**Rattus norvegicus Spam1 – Hyaluronidase PH-20**

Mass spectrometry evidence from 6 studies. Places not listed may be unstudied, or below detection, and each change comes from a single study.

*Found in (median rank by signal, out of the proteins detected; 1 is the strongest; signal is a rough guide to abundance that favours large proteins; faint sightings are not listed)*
* spermatids; no. 200 of 4200 (1 study)
* spermatocytes; no. 350 of 4300 (1 study)
* testis; no. 600 of 3000 (4 studies, 280 to 720)
* Sertoli cells; no. 2700 of 4400 (1 study)

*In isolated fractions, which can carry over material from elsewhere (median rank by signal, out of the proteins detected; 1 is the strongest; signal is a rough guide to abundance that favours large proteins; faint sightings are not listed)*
* spermatids, manchette; no. 250 of 1700 (1 study)

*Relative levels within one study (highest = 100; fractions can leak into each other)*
* testis 100

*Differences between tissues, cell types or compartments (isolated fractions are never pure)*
* testis vs liver, both fresh frozen — Rattus norvegicus — quantified only in testis frozen (n=4)
* testis vs kidney — Rattus norvegicus — quantified only in testis (n=4)